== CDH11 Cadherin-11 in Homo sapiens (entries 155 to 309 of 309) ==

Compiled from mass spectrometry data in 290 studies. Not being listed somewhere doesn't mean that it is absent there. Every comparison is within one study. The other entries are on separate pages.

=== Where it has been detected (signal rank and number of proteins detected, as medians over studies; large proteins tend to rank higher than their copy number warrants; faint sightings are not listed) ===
liver metastasis; rank 4800 of 7000 (1 study)
medulloblastoma; rank 4800 of 7200 (1 study)
induced pluripotent stem cells; rank 4900 of 7200 (1 study)
Mast97 cells; rank 5800 of 8700 (1 study)
iPSC-derived dopaminergic neurons; rank 5900 of 8800 (1 study)
KCNR cells; rank 6000 of 8700 (1 study)

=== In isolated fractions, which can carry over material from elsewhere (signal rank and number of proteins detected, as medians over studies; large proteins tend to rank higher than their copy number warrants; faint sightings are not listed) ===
adipose-derived stem cells, culture medium; rank 50 of 700 (1 study)
bone marrow mesenchymal stromal cells, culture medium; rank 140 of 1900 (1 study)
HFFF-TERT fibroblasts, cell surface; rank 140 of 1900 (2 studies, 120 to 160)
Ewing sarcoma xenograft tumors, plasma membrane (Homo sapiens with Mus musculus); rank 150 of 1800 (1 study)
glioblastoma cells, mitochondria-associated membranes; rank 330 of 7500 (1 study)
HUVEC, culture medium; rank 220 of 3100 (1 study)
iPSC-derived astrocytes, culture medium; rank 220 of 3100 (1 study)
amniotic fluid, depleted of abundant proteins (Homo sapiens with Human cytomegalovirus); rank 140 of 960 (1 study)
fibroblasts, culture medium; rank 170 of 1300 (1 study)
Kelly cells, culture medium; rank 120 of 690 (1 study)
adipose-derived mesenchymal stromal cells, culture medium; rank 300 of 3700 (2 studies, 250 to 360)
dental pulp stem cells, culture medium; rank 250 of 2300 (1 study)
pancreatic stellate cells, cell surface; rank 230 of 1800 (1 study)
mesenchymal stem cells, culture medium; rank 180 of 950 (1 study)
stem cells from human exfoliated deciduous teeth, culture medium; rank 280 of 2100 (1 study)
MDA-MB-231 cells, culture medium; rank 330 of 3000 (1 study)
urine, extracellular vesicles; rank 300 of 2200 (4 studies, 100 to 600)
colorectal cancer organoids, culture medium; rank 460 of 3700 (1 study)
HF-TERT fibroblasts, cell surface (Homo sapiens with human cytomegalovirus); rank 320 of 1700 (1 study)
fibroblasts, organelles; rank 690 of 6700 (1 study)
trophectoderm stem cells, cell surface; rank 290 of 1000 (1 study)
fibroblasts, organelles (Homo sapiens with Murine respirovirus); rank 760 of 6700 (1 study)
mesenchymal stromal cells, extracellular vesicles; rank 430 of 2200 (1 study)
LN-308 cells, culture medium; rank 310 of 1100 (1 study)
blood plasma, depleted of abundant proteins; rank 440 of 2000 (2 studies, 270 to 610)
iPSC-derived cardiomyocytes, culture medium; rank 410 of 1500 (1 study)
cancer-associated fibroblasts, culture medium; rank 700 of 4100 (1 study)
trophectoderm stem cells, extracellular vesicles; rank 530 of 2300 (1 study)
MDA-MB-231 cells, extracellular vesicles; rank 520 of 2100 (1 study)
glioblastoma cells, culture medium; rank 570 of 2400 (1 study)
fibroblasts, nucleus (Homo sapiens with Murine respirovirus); rank 1200 of 6600 (1 study)
fibroblasts, nucleus; rank 1300 of 6600 (1 study)
iPSC-derived astrocytes, extracellular vesicles; rank 960 of 3600 (1 study)
cerebral cortex, microvessels; rank 1800 of 6100 (1 study)

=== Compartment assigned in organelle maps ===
plasma membrane; MRC-5 cells, HFFF2 cells, U2OS cells, SGBS adipocytes, SGBS preadipocytes, iNeurons

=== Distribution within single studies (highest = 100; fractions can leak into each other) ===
bone cancer cell lines 100, thyroid cancer cells 67, central nervous system cancer cell lines 38, autonomic ganglia cancer cell lines 18, down to prostate cancer cell lines 2
BT-549 cells 100, HCC1937 cells 28, HCC1954 cells 26, HCC1569 cells 13, down to LCC2 cells 9
HCC1143 cells 100, MDA-MB-157 cells 76, SUM149PT cells 64, HCC38 cells 50, down to T47D cells 20
BT-549 cells 100, MDA-MB-231 cells 37, HCC1937 cells 35, SUM185PE cells 21, down to MDA-MB-468 cells 18
foreskin fibroblasts 100, embryoid bodies 19, induced pluripotent stem cells 16
foreskin fibroblasts 100, embryoid bodies 81, embryonic stem cells 29
foreskin fibroblasts 100, embryoid bodies 36, embryonic stem cells 29
fractions of trophectoderm stem cells: extracellular vesicles 100
cancer-associated fibroblasts culture medium 100, lung cancer cell lines culture medium 24, colorectal cancer cell lines culture medium 24, pancreatic cancer cell lines culture medium 18
SW1990 cells 100, HPAC cells 7, AsPC-1 cells 5
NCI-H23 cells culture medium 100, NCI-H1975 cells culture medium 33, NCI-H1437 cells culture medium 32
GIN31 cells membranes 100, GIN8 cells membranes 55, GIN28 cells membranes 51, astrocytes membranes 43

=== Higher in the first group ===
HIV-1 and SARS-CoV-2 co-infection vs mock — primary human brain astrocytes cultured from healthy cortical tissue — 1.4x (n=3)
development group (neonates and infants) vs children and adults — brain microvessels isolated from post-mortem human cortex — 2.3x (n=10)
differentiated cells vs stem cells — differentiated epithelial cells of human colon organoids grown in vitro vs stem cells of human colon organoids grown in vitro — 1.5x (n=3)
1% O2 vs 20% O2 for 7 days — primary human coronary artery endothelial cells cultured for 7 days — 2.5x (n=5)
L37AY40A mutant anastellin (30 µM, 24 h) vs untreated — conditioned basal media from primary human coronary artery smooth muscle cells — 3x (n=3)
cortical organoids (IDMA medium) vs undifferentiated iPSCs — 10-week cortical organoids differentiated from human induced pluripotent stem cells vs human induced pluripotent stem cells (UCLiOO017-A-1 line) — quantified only in IDMA organoid (n=3)
cortical organoids (BrainPhys medium) vs undifferentiated iPSCs — 10-week cortical organoids differentiated from human induced pluripotent stem cells vs human induced pluripotent stem cells (UCLiOO017-A-1 line) — quantified only in BrainPhys organoid (n=3)
STM METTL3 inhibitor vs DMSO — secreted proteins in conditioned medium of cultured human cells — 1.5x (n=4)
embryoid body differentiation vs undifferentiated stem cells — embryoid bodies differentiated from human H9 embryonic stem cells vs human H9 embryonic stem cells — 2.7x (n=3)
MG132 (from 2 h after infection) vs no MG132, in vaccinia virus infection at 12 h — human HFFF-TERT fibroblasts — 1.4x (n=3)
day 1 vs day 0 of neuronal differentiation — H9 human embryonic stem cells differentiating into induced neurons by NGN2 induction — 1.9x (n=2)
day 2 vs day 0 of neuronal differentiation — H9 human embryonic stem cells differentiating into induced neurons by NGN2 induction — 2.9x (n=2)
day 4 vs day 0 of neuronal differentiation — H9 human embryonic stem cells differentiating into induced neurons by NGN2 induction — 5.3x (n=2)
day 6 vs day 0 of neuronal differentiation — H9 human embryonic stem cells differentiating into induced neurons by NGN2 induction — 6.5x (n=2); this study has 3 more such comparisons
day 10 of neuronal differentiation vs undifferentiated iPSCs — human KOLF2.1J iPSCs differentiated into neurons in culture — quantified only in day 10 (n=5)
day 14 of neuronal differentiation vs undifferentiated iPSCs — human KOLF2.1J iPSCs differentiated into neurons in culture — quantified only in day 14 (n=5)
day 21 of neuronal differentiation vs undifferentiated iPSCs — human KOLF2.1J iPSCs differentiated into neurons in culture — quantified only in day 21 (n=5)
day 28 of neuronal differentiation vs undifferentiated iPSCs — human KOLF2.1J iPSCs differentiated into neurons in culture — quantified only in day 28 (n=5)
50 µM forskolin (24 h) vs ethanol solvent control — human KGN granulosa tumor cells — 2.3x (n=3)
day 34 vs day 22 of differentiation — kidney organoids differentiated from human induced pluripotent stem cells — 4.8x (n=3)
TGF-β1 (72 h) vs untreated — culture medium of human kidney PDGFRβ+ mesenchymal cells — 1.8x (n=3)
TGF-β1 (96 h) vs untreated — culture medium of human kidney PDGFRβ+ mesenchymal cells — 2x (n=3)
differentiation day 4 (96 h) vs proliferating myoblasts (day -1) — immortalized human KM155C25 skeletal muscle satellite cells — 1.4x (n=3)
TGFb vs serum-free medium alone — human LX2 hepatic stellate cells — 1.8x (n=3)
TGF-β1 vs untreated — conditioned medium of human LX-2 hepatic stellate cell line — 3.3x (n=4)
palbociclib (7 days) vs DMSO, in serum-containing medium — human MDA-MB-231 breast cancer cells — 1.9x (n=2)
palbociclib (7 days) vs DMSO, serum-free medium for the last 24 h — human MDA-MB-231 breast cancer cells — 1.5x (n=3)
PC3 prostate cancer cells vs benign RWPE-1 cells, both in MEM — human PC3 prostate cancer cells vs human RWPE-1 benign prostate epithelial cells — quantified only in PC3 (n=3)
IL-1β priming vs unprimed — conditioned medium of placenta-derived mesenchymal stromal cells from human donors — 1.7x (n=3)
day 90 vs day 60 — intact dorsal forebrain-enriched telencephalic organoids grown from human H9 embryonic stem cells — 1.4x (n=3)
temozolomide for 3 days vs untreated — human U251 glioblastoma cells under continuous temozolomide treatment — 1.6x (n=5)
temozolomide for 6 days vs untreated — human U251 glioblastoma cells under continuous temozolomide treatment — 2.1x (n=5)
fibroid vs myometrium — uterine fibroid tissue from women undergoing surgery vs uterine myometrium tissue from women undergoing surgery for uterine fibroids — 1.3x (n=39)

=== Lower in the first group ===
adrenocortical tumour vs normal adrenal tissue — adrenal gland tissue from children — 2.3x (n=32)
about 31-33 weeks vs about 20 weeks of gestation — albumin-depleted amniotic fluid from pregnant women — 1.4x (n=7)
LPS (24 h) vs untreated — differentiated polarized monolayers of human ARPE-19 cells — 1.5x (n=3)
prototypic OROV BeAn infection vs mock — brain organoids derived from human induced pluripotent stem cells — 2.4x (n=3)
novel reassortant OROV infection vs mock — brain organoids derived from human induced pluripotent stem cells — 1.9x (n=3)
rosiglitazone vs solvent control — adipocytes differentiated in culture from stromal vascular fraction cells of human subcutaneous adipose tissue — 3x (n=7)
doxycycline-induced EWSR1-ERG knockdown vs untreated — human EW-3 Ewing sarcoma cells with doxycycline-inducible EWSR1-ERG shRNA — 2x (n=3)
neoplastic parenchyma vs histologically healthy acinar parenchyma — microdissected parenchymal regions of pancreas from pancreatic ductal adenocarcinoma patients — 2.4x (n=9)
CC-885 (1 µM, 24 h) vs DMSO — human HEK293 cells — 1.3x (n=3)
COX6B1 knockout vs wild type — human HEK293 cells — quantified only in Wild type (n=3)
HCMV infection (48 h) vs mock, in wild-type cells — human HFF-1 foreskin fibroblasts — 1.8x (n=4)
HCMV infection (72 h) vs mock, in wild-type cells — human HFF-1 foreskin fibroblasts — 2.6x (n=4)
HCMV infection (48 h) vs mock, in ZAP knockout cells — human HFF-1 foreskin fibroblasts — 1.8x (n=4)
HCMV infection (72 h) vs mock, in ZAP knockout cells — human HFF-1 foreskin fibroblasts — 2.2x (n=4)
vaccinia virus 8 h vs 18 h mock — human HFFF-TERT fibroblasts — 1.4x (n=3)
vaccinia virus 12 h vs 18 h mock — human HFFF-TERT fibroblasts — 1.6x (n=3)
vaccinia virus 18 h vs 18 h mock — human HFFF-TERT fibroblasts — 1.7x (n=3)
vaccinia virus infection (18 h) vs mock — human HFFF-TERT fibroblasts, cell-surface glycoprotein enrichment — 1.5x (n=2)
NCGC-6782 (1 µM, 24 h) vs DMSO — human HT-1080 cells — 2.9x (n=4)
hydrogen peroxide (2 h, lysed 24 h later) vs untreated — proliferative early-passage human IMR90 lung fibroblasts — 1.7x (n=3)
iPSC 201B7 vs parental dermal fibroblasts — human induced pluripotent stem cells 201B7 vs human dermal fibroblasts HDF1388 in culture — quantified only in Fibroblasts (n=3)
aneurysm tissue without thrombus vs control aorta — infrarenal abdominal aorta tissue from human adults — 2x (n=5)
H1N1 (MOI 5, 5 days) vs mock infection — human iPSC-derived (KOLF2.1J) neurons differentiated for 21 days — 1.9x (n=3)
HSV-1 (MOI 0.1, 5 days) vs mock infection — human iPSC-derived (KOLF2.1J) neurons differentiated for 21 days — 2.6x (n=3)
HSV-1 (MOI 1, 5 days) vs mock infection — human iPSC-derived (KOLF2.1J) neurons differentiated for 21 days — quantified only in mock 5 d (n=3)
hepatocellular carcinoma vs intrahepatic cholangiocarcinoma on normal liver — fresh-frozen tumour tissue from patients with liver or bile duct cancers — 4.2x (n=6)
large cell neuroendocrine carcinoma vs adenocarcinoma — early-stage non-small cell lung cancer tumours — 1.4x (n=10)
CD44 siRNA knockdown vs control — human MDA-MB-231 breast cancer cells — 1.3x (n=3)
Melbourne Medium vs conventional DMEM, both in 2D culture — human MDA-MB-231 breast cancer cells — 1.7x (n=4)
actinomycin D (18 h) vs untreated — human MDA-MB-231 breast cancer cells — 1.6x (n=5)
BMH-21 (18 h) vs untreated — human MDA-MB-231 breast cancer cells — 1.5x (n=5)
doxycycline-induced EWSR1-FLI1 knockdown vs untreated — human MHH-ES-1 Ewing sarcoma cells with doxycycline-inducible EWSR1-FLI1 shRNA — 2x (n=3)
IGF1 supplementation vs none, day 9 of differentiation — primary human myotubes differentiated in culture from skeletal muscle myoblasts in serum-free medium — 1.5x (n=4)
day 10 vs day 1 of differentiation, with IGF1 — primary human myotubes differentiated in culture from skeletal muscle myoblasts in serum-free medium — 1.9x (n=4)
crenolanib vs PDGFB — conditioned medium of human pancreatic stellate cells — 1.6x (n=3)
long-term zinc treatment vs untreated — human PC-3 prostate cancer cells — quantified only in PC-3 control (n=3)
compound T (48 h) vs DMSO — human PC3 cells — 2.3x (n=3)
10 µM TBBPS vs DMSO (4 days) — in vitro differentiated human SGBS adipocytes — 1.6x (n=4)
rosiglitazone vs DMSO (8 days) — in vitro differentiated human SGBS adipocytes — 1.7x (n=3)
10 µM TBBPA vs DMSO (8 days) — in vitro differentiated human SGBS adipocytes — 1.6x (n=4)
10 µM TBBPS vs DMSO (8 days) — in vitro differentiated human SGBS adipocytes — 1.6x (n=4)
differentiated vs undifferentiated, wild type — human SH-SY5Y neuroblastoma cells — 1.8x (n=3)
temozolomide for 21 days vs untreated — human U251 glioblastoma cells under continuous temozolomide treatment — 2.3x (n=5)
TBXT-inhibiting DARPin D4 vs control DARPin E3_5, both with non-targeting sgRNA — human UM-Chor1 chordoma cells expressing Cas9 — 2.6x (n=3)
CKD stage 5 vs healthy controls — urine of adult people — 6.2x (n=6)
CKD stage 5 vs CKD stage 1 — urine of adult people — 4.6x (n=9)

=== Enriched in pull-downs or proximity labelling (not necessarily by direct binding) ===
nanoparticle set B enrichment vs no nanoparticles — human cerebrospinal fluid peptides in the flow-through of mixed-mode anion exchange glycopeptide enrichment — 4.5x (n=2)
EMC1-myc (Bpa variants) pull-down vs empty vector control — anti-myc pull-downs from human HEK293T cells — 3.2x (n=4)
endocytosed biotinylated capture vs control capture, hypoxia — streptavidin pull-downs from patient-derived glioblastoma culture U3047MG — 11x (n=3)

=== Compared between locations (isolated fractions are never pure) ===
CAF secretome vs colorectal cancer cell secretome — Homo sapiens culture medium — 3.6x higher (n=9)
extracellular vesicles vs input CSF — Homo sapiens cerebrospinal fluid — quantified only in input CSF (n=2, technical repeats)
cultured fibroblasts vs cultured keratinocytes — Homo sapiens — quantified only in fibroblasts (n=5)
fibroblasts vs iPSCs — Homo sapiens — 6.4x higher (n=3)
foreskin fibroblasts vs H9 embryonic stem cells — Homo sapiens — 3.4x higher (n=3)
foreskin fibroblasts vs HS980 embryonic stem cells — Homo sapiens — 3.4x higher (n=3)
hepatic stellate cells vs hepatocytes — Homo sapiens — quantified only in Stellate cells (n=3)
nucleus vs cytosol — human neural stem cells — 2x higher (n=4)
stroma vs tumor epithelium — Homo sapiens — 3.8x higher (n=15)
extracellular vesicles vs whole cell lysate — Homo sapiens trophectoderm stem cells — quantified only in EVs (n=6)

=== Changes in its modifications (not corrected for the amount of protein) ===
S714 phosphorylation (P55287): CT45 siRNA vs control siRNA, carboplatin — human 59M ovarian cancer cells — 1.8x lower (n=4)
S714 phosphorylation (P55287): MRTX1257 (24 h) vs DMSO — human NCI-H358 lung cancer cells — 2x lower (n=4)
S714 phosphorylation (P55287): 4 days vs 0 min of differentiation — human pluripotent stem cells differentiating into cerebral organoids — 3.6x higher (n=4)
S714 phosphorylation (P55287): 8 days vs 0 min of differentiation — human pluripotent stem cells differentiating into cerebral organoids — 2.5x higher (n=4)
S714 phosphorylation (P55287): 10 µM ALGERNON (72 h) vs untreated — human U251 glioblastoma cells — 1.7x lower (n=4)
S788 phosphorylation (P55287): 10 µM ALGERNON (72 h) vs untreated — human U251 glioblastoma cells — 2.1x lower (n=4)
S788 and/or T791 phosphorylation (P55287): 2 µM rosiglitazone vs solvent control — differentiated human SGBS adipocytes at day 12 — quantified only in solvent (n=4)
S788 and/or T791 phosphorylation (P55287): differentiated adipocytes (solvent) vs preadipocytes — differentiated human SGBS adipocytes at day 12 vs human SGBS preadipocytes — 3.4x higher (n=4)
S796 phosphorylation (P55287): 2 µM rosiglitazone vs solvent control — differentiated human SGBS adipocytes at day 12 — 2.3x lower (n=4)
S796 phosphorylation (P55287): differentiated adipocytes (solvent) vs preadipocytes — differentiated human SGBS adipocytes at day 12 vs human SGBS preadipocytes — 3.2x higher (n=4)